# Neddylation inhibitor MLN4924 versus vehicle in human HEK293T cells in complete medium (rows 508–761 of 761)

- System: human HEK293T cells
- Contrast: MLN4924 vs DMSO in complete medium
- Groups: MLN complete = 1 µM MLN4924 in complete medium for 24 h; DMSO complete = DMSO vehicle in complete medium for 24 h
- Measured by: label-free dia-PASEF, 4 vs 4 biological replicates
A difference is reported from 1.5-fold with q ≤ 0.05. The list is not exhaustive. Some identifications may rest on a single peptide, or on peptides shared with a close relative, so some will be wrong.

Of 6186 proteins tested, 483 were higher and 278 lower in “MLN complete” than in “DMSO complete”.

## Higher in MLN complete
- SMTN – Smoothelin | 1.9-fold, 4/4 agree
- PHF10 – PHD finger protein 10 | 1.9-fold, 4/4 agree
- MAD2L1BP – MAD2L1-binding protein | 1.9-fold, 4/4 agree
- RAB11FIP3 – Rab11 family-interacting protein 3 | 1.9-fold, 4/4 agree
- TK1 – Thymidine kinase, cytosolic | 1.9-fold, 4/4 agree
- SCNM1 – Sodium channel modifier 1 | 1.9-fold, 4/4 agree
- GYG1 – Glycogenin-1 | 1.9-fold, 4/4 agree
- BRME1 – Break repair meiotic recombinase recruitment factor 1 | 1.9-fold, 4/4 agree
- CIR1 – Corepressor interacting with RBPJ 1 | 1.9-fold, 4/4 agree
- DHX8 – ATP-dependent RNA helicase DHX8 | 1.9-fold, 4/4 agree
- BBC3 – Bcl-2-binding component 3, isoforms 3/4 | 1.9-fold, 4/4 agree
- ODR4 – Protein odr-4 homolog | 1.9-fold, 4/4 agree
- PRC1 – Protein regulator of cytokinesis 1 | 1.9-fold, 4/4 agree
- PIP4K2C – Phosphatidylinositol 5-phosphate 4-kinase type-2 gamma | 1.9-fold, 4/4 agree
- HDAC2 – Histone deacetylase 2 | 1.9-fold, 4/4 agree
- ARHGAP11A – Rho GTPase-activating protein 11A | 1.9-fold, 4/4 agree
- SECISBP2L – Selenocysteine insertion sequence-binding protein 2-like | 1.9-fold, 4/4 agree
- RAB11FIP4 – Rab11 family-interacting protein 4 | 1.9-fold, 4/4 agree
- BRMS1 – Breast cancer metastasis-suppressor 1 | 1.9-fold, 4/4 agree
- HDAC1 – Histone deacetylase 1 | 1.9-fold, 4/4 agree
- KIF4A – Chromosome-associated kinesin KIF4A | 1.9-fold, 4/4 agree
- BRWD1 – Bromodomain and WD repeat-containing protein 1 | 1.9-fold, 4/4 agree
- CNN2 – Calponin-2 | 1.9-fold, 4/4 agree
- ARL6IP6 – ADP-ribosylation factor-like protein 6-interacting protein 6 | 1.9-fold, 4/4 agree
- PDE4DIP – Myomegalin | 1.9-fold, 4/4 agree
- GNL3 – Guanine nucleotide-binding protein-like 3 | 1.9-fold, 4/4 agree
- USP19 – Ubiquitin carboxyl-terminal hydrolase 19 | 1.9-fold, 4/4 agree
- GATA2 – Endothelial transcription factor GATA-2 | 1.8-fold, 4/4 agree
- NKIRAS2 – NF-kappa-B inhibitor-interacting Ras-like protein 2 | 1.8-fold, 4/4 agree
- AATF – Protein AATF | 1.8-fold, 4/4 agree
- BORA – Protein aurora borealis | 1.8-fold, 4/4 agree
- SUN1 – SUN domain-containing protein 1 | 1.8-fold, 4/4 agree
- PDCL – Phosducin-like protein | 1.8-fold, 4/4 agree
- ZNF263 – Zinc finger protein 263 | 1.8-fold, 4/4 agree
- REEP5 – Receptor expression-enhancing protein 5 | 1.8-fold, 4/4 agree
- SCD – Stearoyl-CoA desaturase | 1.8-fold, 4/4 agree
- DCAF7 – DDB1- and CUL4-associated factor 7 | 1.8-fold, 4/4 agree
- CDC34 – Ubiquitin-conjugating enzyme E2 R1 | 1.8-fold, 4/4 agree
- GTF2H2/GTF2H2C – General transcription factor IIH subunit 2 | 1.8-fold, 4/4 agree
- FOXM1 – Forkhead box protein M1 | 1.8-fold, 4/4 agree
- POLR2A – DNA-directed RNA polymerase II subunit RPB1 | 1.8-fold, 4/4 agree
- TXNRD1 – Thioredoxin reductase 1, cytoplasmic | 1.8-fold, 4/4 agree
- ZNF410 – Zinc finger protein 410 | 1.8-fold, 4/4 agree
- MBIP – MAP3K12-binding inhibitory protein 1 | 1.8-fold, 4/4 agree
- BRIX1 – Ribosome biogenesis protein BRX1 homolog | 1.8-fold, 4/4 agree
- UBE4B – Ubiquitin conjugation factor E4 B | 1.8-fold, 4/4 agree
- VMA22 – Vacuolar ATPase assembly protein VMA22 | 1.8-fold, 4/4 agree
- UBE2G1 – Ubiquitin-conjugating enzyme E2 G1 | 1.8-fold, 4/4 agree
- HIVEP2 – Transcription factor HIVEP2 | 1.8-fold, 4/4 agree
- CCDC136 – Coiled-coil domain-containing protein 136 | 1.8-fold, 4/4 agree
- ALKBH4 – Alpha-ketoglutarate-dependent dioxygenase alkB homolog 4 | 1.8-fold, 4/4 agree
- FAF2 – FAS-associated factor 2 | 1.8-fold, 4/4 agree
- SMCR8 – Guanine nucleotide exchange protein SMCR8 | 1.8-fold, 4/4 agree
- HMG20B – SWI/SNF-related matrix-associated actin-dependent regulator of chromatin subfamily E member 1-related | 1.8-fold, 4/4 agree
- MCM10 – Protein MCM10 homolog | 1.8-fold, 4/4 agree
- ACTR6 – Actin-related protein 6 | 1.8-fold, 4/4 agree
- MITF – Microphthalmia-associated transcription factor | 1.8-fold, 4/4 agree
- HMCES – Abasic site processing protein HMCES | 1.8-fold, 4/4 agree
- ZBTB5 – Zinc finger and BTB domain-containing protein 5 | 1.8-fold, 4/4 agree
- HELLS – Lymphoid-specific helicase | 1.8-fold, 4/4 agree
- WDR37 – WD repeat-containing protein 37 | 1.8-fold, 4/4 agree
- FIGNL1 – Fidgetin-like protein 1 | 1.8-fold, 4/4 agree
- DDA1 – DET1- and DDB1-associated protein 1 | 1.8-fold, 4/4 agree
- NUP35 – Nucleoporin NUP35 | 1.8-fold, 4/4 agree
- CSPP1 – Centrosome and spindle pole-associated protein 1 | 1.8-fold, 4/4 agree
- UBALD1 – UBA-like domain-containing protein 1 | 1.8-fold, 4/4 agree
- POLR2K – DNA-directed RNA polymerases I, II, and III subunit RPABC4 | 1.8-fold, 4/4 agree
- LRWD1 – Leucine-rich repeat and WD repeat-containing protein 1 | 1.8-fold, 4/4 agree
- PTTG1 – Securin | 1.8-fold, 4/4 agree
- NAT10 – RNA cytidine acetyltransferase | 1.8-fold, 4/4 agree
- SMARCA1 – SWI/SNF-related matrix-associated actin-dependent regulator of chromatin subfamily A member 1 | 1.8-fold, 4/4 agree
- GAS2L3 – GAS2-like protein 3 | 1.8-fold, 4/4 agree
- KANSL3 – KAT8 regulatory NSL complex subunit 3 | 1.8-fold, 4/4 agree
- DNAJB12 – DnaJ homolog subfamily B member 12 | 1.8-fold, 4/4 agree
- PBRM1 – Protein polybromo-1 | 1.8-fold, 4/4 agree
- TGIF2 – Homeobox protein TGIF2 | 1.8-fold, 4/4 agree
- TFAP4 – Transcription factor AP-4 | 1.8-fold, 4/4 agree
- CPSF2 – Cleavage and polyadenylation specificity factor subunit 2 | 1.8-fold, 4/4 agree
- RBM34 – RNA-binding protein 34 | 1.8-fold, 4/4 agree
- SLBP – Histone RNA hairpin-binding protein | 1.7-fold, 4/4 agree
- RAB35 – Ras-related protein Rab-35 | 1.7-fold, 4/4 agree
- METAP2 – Methionine aminopeptidase 2 | 1.7-fold, 4/4 agree
- RB1 – Retinoblastoma-associated protein | 1.7-fold, 4/4 agree
- IRF2 – Interferon regulatory factor 2 | 1.7-fold, 4/4 agree
- YOD1 – Ubiquitin thioesterase OTU1 | 1.7-fold, 4/4 agree
- USP54 – Ubiquitin carboxyl-terminal hydrolase 54 | 1.7-fold, 4/4 agree
- KIF18A – Kinesin-like protein KIF18A | 1.7-fold, 4/4 agree
- RBM22 – Pre-mRNA-splicing factor RBM22 | 1.7-fold, 4/4 agree
- NRAS – GTPase NRas | 1.7-fold, 4/4 agree
- TFDP2 – Transcription factor Dp-2 | 1.7-fold, 4/4 agree
- RRP1 – Ribosomal RNA processing protein 1 homolog A | 1.7-fold, 4/4 agree
- EAF2 – ELL-associated factor 2 | 1.7-fold, 4/4 agree
- CCDC66 – Coiled-coil domain-containing protein 66 | 1.7-fold, 4/4 agree
- BAZ1A – Bromodomain adjacent to zinc finger domain protein 1A | 1.7-fold, 4/4 agree
- USP22 – Ubiquitin carboxyl-terminal hydrolase 22 | 1.7-fold, 4/4 agree
- NOL10 – Nucleolar protein 10 | 1.7-fold, 4/4 agree
- DKC1 – H/ACA ribonucleoprotein complex subunit DKC1 | 1.7-fold, 4/4 agree
- MPRIP – Myosin phosphatase Rho-interacting protein | 1.7-fold, 4/4 agree
- TTK – Dual specificity protein kinase TTK | 1.7-fold, 4/4 agree
- NKRF – NF-kappa-B-repressing factor | 1.7-fold, 4/4 agree
- MYL1/MYL3 – Myosin light chain 1/3, skeletal muscle isoform | 1.7-fold, 4/4 agree
- DNAJA1 – DnaJ homolog subfamily A member 1 | 1.7-fold, 4/4 agree
- LIN9 – Protein lin-9 homolog | 1.7-fold, 4/4 agree
- PPAN – Suppressor of SWI4 1 homolog | 1.7-fold, 4/4 agree
- RTL10 – Protein Bop | 1.7-fold, 4/4 agree
- ORC3 – Origin recognition complex subunit 3 | 1.7-fold, 4/4 agree
- TAF11 – Transcription initiation factor TFIID subunit 11 | 1.7-fold, 4/4 agree
- RSL1D1 – Ribosomal L1 domain-containing protein 1 | 1.7-fold, 4/4 agree
- INA – Alpha-internexin | 1.7-fold, 4/4 agree
- PPIL2 – RING-type E3 ubiquitin-protein ligase PPIL2 | 1.7-fold, 4/4 agree
- FBXO5 – F-box only protein 5 | 1.7-fold, 4/4 agree
- TMX1 – Thioredoxin-related transmembrane protein 1 | 1.7-fold, 4/4 agree
- LMNB1 – Lamin-B1 | 1.7-fold, 4/4 agree
- SUDS3 – Sin3 histone deacetylase corepressor complex component SDS3 | 1.7-fold, 4/4 agree
- RGCC – Regulator of cell cycle RGCC | 1.7-fold, 4/4 agree
- YY1AP1 – YY1-associated protein 1 | 1.7-fold, 4/4 agree
- SUZ12 – Polycomb protein SUZ12 | 1.7-fold, 4/4 agree
- MCMBP – Mini-chromosome maintenance complex-binding protein | 1.7-fold, 4/4 agree
- YRDC – Threonylcarbamoyl-AMP synthase | 1.7-fold, 4/4 agree
- NSA2 – Ribosome biogenesis protein NSA2 homolog | 1.7-fold, 4/4 agree
- RABL3 – Rab-like protein 3 | 1.7-fold, 4/4 agree
- ZC3H3 – Zinc finger CCCH domain-containing protein 3 | 1.7-fold, 4/4 agree
- DDX27 – Probable ATP-dependent RNA helicase DDX27 | 1.7-fold, 4/4 agree
- DCUN1D5 – DCN1-like protein 5 | 1.7-fold, 4/4 agree
- LEF1 – Lymphoid enhancer-binding factor 1 | 1.7-fold, 4/4 agree
- TGFB1I1 – Transforming growth factor beta-1-induced transcript 1 protein | 1.7-fold, 4/4 agree
- SH3BP4 – SH3 domain-binding protein 4 | 1.7-fold, 4/4 agree
- RNF40 – E3 ubiquitin-protein ligase BRE1B | 1.7-fold, 4/4 agree
- NPAT – Protein NPAT | 1.7-fold, 4/4 agree
- SPAG5 – Sperm-associated antigen 5 | 1.7-fold, 4/4 agree
- HIF1AN – Hypoxia-inducible factor 1-alpha inhibitor | 1.7-fold, 4/4 agree
- PIMREG – Protein PIMREG | 1.7-fold, 4/4 agree
- SART3 – Spliceosome associated factor 3, U4/U6 recycling protein | 1.7-fold, 4/4 agree
- ELL – RNA polymerase II elongation factor ELL | 1.6-fold, 4/4 agree
- BAZ1B – Tyrosine-protein kinase BAZ1B | 1.6-fold, 4/4 agree
- CRAMP1 – Protein cramped-like | 1.6-fold, 4/4 agree
- MIS18BP1 – Mis18-binding protein 1 | 1.6-fold, 4/4 agree
- HLTF – Helicase-like transcription factor | 1.6-fold, 4/4 agree
- KNSTRN – Small kinetochore-associated protein | 1.6-fold, 4/4 agree
- FEN1 – Flap endonuclease 1 | 1.6-fold, 4/4 agree
- CLCC1 – Chloride channel CLIC-like protein 1 | 1.6-fold, 4/4 agree
- NUP43 – Nucleoporin Nup43 | 1.6-fold, 4/4 agree
- CAMLG – Guided entry of tail-anchored proteins factor CAMLG | 1.6-fold, 4/4 agree
- SCML2 – Sex comb on midleg-like protein 2 | 1.6-fold, 4/4 agree
- ACD – Adrenocortical dysplasia protein homolog | 1.6-fold, 4/4 agree
- NUMBL – Numb-like protein | 1.6-fold, 4/4 agree
- ZCCHC17 – Zinc finger CCHC domain-containing protein 17 | 1.6-fold, 4/4 agree
- PHF14 – PHD finger protein 14 | 1.6-fold, 4/4 agree
- ERP44 – Endoplasmic reticulum resident protein 44 | 1.6-fold, 4/4 agree
- SRPRB – Signal recognition particle receptor subunit beta | 1.6-fold, 4/4 agree
- GLE1 – mRNA export factor GLE1 | 1.6-fold, 4/4 agree
- ZNF740 – Zinc finger protein 740 | 1.6-fold, 4/4 agree
- UTP20 – Small subunit processome component 20 homolog | 1.6-fold, 4/4 agree
- INTS13 – Integrator complex subunit 13 | 1.6-fold, 4/4 agree
- VTI1B – Vesicle transport through interaction with t-SNAREs homolog 1B | 1.6-fold, 4/4 agree
- GLYR1 – Cytokine-like nuclear factor N-PAC | 1.6-fold, 4/4 agree
- SRC – Proto-oncogene tyrosine-protein kinase Src | 1.6-fold, 4/4 agree
- EXOC8 – Exocyst complex component 8 | 1.6-fold, 4/4 agree
- PLCG1 – 1-phosphatidylinositol 4,5-bisphosphate phosphodiesterase gamma-1 | 1.6-fold, 4/4 agree
- AMD1 – S-adenosylmethionine decarboxylase proenzyme | 1.6-fold, 4/4 agree
- ING4 – Inhibitor of growth protein 4 | 1.6-fold, 4/4 agree
- CTSV – Cathepsin L2 | 1.6-fold, 4/4 agree
- PEF1 – Peflin | 1.6-fold, 4/4 agree
- ELAVL1 – ELAV-like protein 1 | 1.6-fold, 4/4 agree
- H2BC26 – Histone H2B type 3-B | 1.6-fold, 4/4 agree
- TAF6 – Transcription initiation factor TFIID subunit 6 | 1.6-fold, 4/4 agree
- POLR2C – DNA-directed RNA polymerase II subunit RPB3 | 1.6-fold, 4/4 agree
- ATAT1 – Alpha-tubulin N-acetyltransferase 1 | 1.6-fold, 4/4 agree
- PNN – Pinin | 1.6-fold, 4/4 agree
- SH3GLB2 – Endophilin-B2 | 1.6-fold, 4/4 agree
- ABT1 – Activator of basal transcription 1 | 1.6-fold, 4/4 agree
- EXOC6B – Exocyst complex component 6B | 1.6-fold, 4/4 agree
- GIT1 – ARF GTPase-activating protein GIT1 | 1.6-fold, 4/4 agree
- TRIM24 – Transcription intermediary factor 1-alpha | 1.6-fold, 4/4 agree
- SMCHD1 – Structural maintenance of chromosomes flexible hinge domain-containing protein 1 | 1.6-fold, 4/4 agree
- CENPQ – Centromere protein Q | 1.6-fold, 4/4 agree
- MASTL – Serine/threonine-protein kinase greatwall | 1.6-fold, 4/4 agree
- GLI3 – Transcriptional activator GLI3 | 1.6-fold, 4/4 agree
- PIP5K1A – Phosphatidylinositol 4-phosphate 5-kinase type-1 alpha | 1.6-fold, 4/4 agree
- SPECC1L – Cytospin-A | 1.6-fold, 4/4 agree
- TTC33 – Tetratricopeptide repeat protein 33 | 1.6-fold, 4/4 agree
- RAB1A – Ras-related protein Rab-1A | 1.6-fold, 4/4 agree
- ZNF746 – Zinc finger protein 746 | 1.6-fold, 4/4 agree
- EIF3C – Eukaryotic translation initiation factor 3 subunit C | 1.6-fold, 4/4 agree
- RNPS1 – RNA-binding protein with serine-rich domain 1 | 1.6-fold, 4/4 agree
- LMO7 – LIM domain only protein 7 | 1.6-fold, 4/4 agree
- FOXP4 – Forkhead box protein P4 | 1.6-fold, 4/4 agree
- ANKRD40 – Ankyrin repeat domain-containing protein 40 | 1.6-fold, 4/4 agree
- PHLDB2 – Pleckstrin homology-like domain family B member 2 | 1.6-fold, 4/4 agree
- RAC3 – Ras-related C3 botulinum toxin substrate 3 | 1.6-fold, 4/4 agree
- RNF5 – E3 ubiquitin-protein ligase RNF5 | 1.5-fold, 4/4 agree
- WRAP53 – Telomerase Cajal body protein 1 | 1.5-fold, 4/4 agree
- RBM15 – RNA-binding protein 15 | 1.5-fold, 4/4 agree
- HNRNPC – Heterogeneous nuclear ribonucleoproteins C1/C2 | 1.5-fold, 4/4 agree
- KDM3A – Lysine-specific demethylase 3A | 1.5-fold, 4/4 agree
- TARDBP – TAR DNA-binding protein 43 | 1.5-fold, 4/4 agree
- KNL1 – Outer kinetochore KNL1 complex subunit KNL1 | 1.5-fold, 4/4 agree
- WDR75 – WD repeat-containing protein 75 | 1.5-fold, 4/4 agree
- CISD1 – CDGSH iron-sulfur domain-containing protein 1 | 1.5-fold, 4/4 agree
- BARD1 – BRCA1-associated RING domain protein 1 | 1.5-fold, 4/4 agree
- TAF9 – Transcription initiation factor TFIID subunit 9 | 1.5-fold, 4/4 agree
- CUEDC2 – CUE domain-containing protein 2 | 1.5-fold, 4/4 agree
- DPF1 – Zinc finger protein neuro-d4 | 1.5-fold, 4/4 agree
- GGA2 – ADP-ribosylation factor-binding protein GGA2 | 1.5-fold, 4/4 agree
- CDCA2 – Cell division cycle-associated protein 2 | 1.5-fold, 4/4 agree
- TUBGCP2 – Gamma-tubulin complex component 2 | 1.5-fold, 4/4 agree
- RAB9A – Ras-related protein Rab-9A | 1.5-fold, 4/4 agree
- ZWINT – Outer kinetochore KNL1 complex subunit ZWINT | 1.5-fold, 4/4 agree
- ZNF574 – Zinc finger protein 574 | 1.5-fold, 4/4 agree
- PSMA5 – Proteasome subunit alpha type-5 | 1.5-fold, 4/4 agree
- DNAJB4 – DnaJ homolog subfamily B member 4 | 1.5-fold, 4/4 agree
- MED8 – Mediator of RNA polymerase II transcription subunit 8 | 1.5-fold, 4/4 agree
- BYSL – Bystin | 1.5-fold, 4/4 agree
- SLC27A4 – Long-chain fatty acid transport protein 4 | 1.5-fold, 4/4 agree
- DNAJC12 – DnaJ homolog subfamily C member 12 | 1.5-fold, 4/4 agree
- AAGAB – Alpha- and gamma-adaptin-binding protein p34 | 1.5-fold, 4/4 agree
- LMNA – Prelamin-A/C | 1.5-fold, 4/4 agree
- UBL7 – Ubiquitin-like protein 7 | 1.5-fold, 4/4 agree
- CNN3 – Calponin-3 | 1.5-fold, 4/4 agree
- KIF18B – Kinesin-like protein KIF18B | 1.5-fold, 4/4 agree
- LGALSL – Galectin-related protein | 1.5-fold, 4/4 agree
- PPP2R5D – Serine/threonine-protein phosphatase 2A 56 kDa regulatory subunit delta isoform | 1.5-fold, 4/4 agree
- RBM39 – RNA-binding protein 39 | 1.5-fold, 4/4 agree
- SMARCA5 – SWI/SNF-related matrix-associated actin-dependent regulator of chromatin subfamily A member 5 | 1.5-fold, 4/4 agree
- CHAF1B – Chromatin assembly factor 1 subunit B | 1.5-fold, 4/4 agree
- INO80E – INO80 complex subunit E | 1.5-fold, 4/4 agree
- ZNF444 – Zinc finger protein 444 | 1.5-fold, 4/4 agree
- CKS2 – Cyclin-dependent kinases regulatory subunit 2 | 1.5-fold, 4/4 agree

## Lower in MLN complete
- NCOA2 – Nuclear receptor coactivator 2 | 1.5-fold, 4/4 agree
- ADGRE5 – Adhesion G protein-coupled receptor E5 | 1.5-fold, 4/4 agree
- LSR – Lipolysis-stimulated lipoprotein receptor | 1.5-fold, 4/4 agree
- ABRACL – Costars family protein ABRACL | 1.5-fold, 4/4 agree
- ZNF358 – Zinc finger protein 358 | 1.5-fold, 4/4 agree
- NR3C1 – Glucocorticoid receptor | 1.5-fold, 4/4 agree
- MAPT – Microtubule-associated protein tau | 1.5-fold, 4/4 agree
- NDUFS1 – NADH-ubiquinone oxidoreductase 75 kDa subunit, mitochondrial | 1.5-fold, 4/4 agree
- RCN1 – Reticulocalbin-1 | 1.5-fold, 4/4 agree
- HOMER2 – Homer protein homolog 2 | 1.5-fold, 4/4 agree
- NCS1 – Neuronal calcium sensor 1 | 1.5-fold, 4/4 agree
- NOTCH2 – Neurogenic locus notch homolog protein 2 | 1.5-fold, 4/4 agree
- KLF13 – Krueppel-like factor 13 | 1.5-fold, 4/4 agree
- LRRFIP1 – Leucine-rich repeat flightless-interacting protein 1 | 1.5-fold, 4/4 agree
- EIF2A – Eukaryotic translation initiation factor 2A | 1.5-fold, 4/4 agree
- H1-3 – Histone H1.3 | 1.5-fold, 4/4 agree
- PDLIM2 – PDZ and LIM domain protein 2 | 1.5-fold, 4/4 agree
- TSC22D1 – TSC22 domain family protein 1 | 1.5-fold, 4/4 agree
- HIRIP3 – HIRA-interacting protein 3 | 1.5-fold, 4/4 agree
- GCSH – Glycine cleavage system H protein, mitochondrial | 1.5-fold, 4/4 agree
- SEC24B – Protein transport protein Sec24B | 1.5-fold, 4/4 agree
- H2AC21 – Histone H2A type 2-B | 1.5-fold, 4/4 agree
- GON7 – EKC/KEOPS complex subunit GON7 | 1.5-fold, 4/4 agree
- SDF4 – 45 kDa calcium-binding protein | 1.5-fold, 4/4 agree
- ZFAND2B – AN1-type zinc finger protein 2B | 1.5-fold, 4/4 agree
- CMC4 – Cx9C motif-containing protein 4 | 1.5-fold, 4/4 agree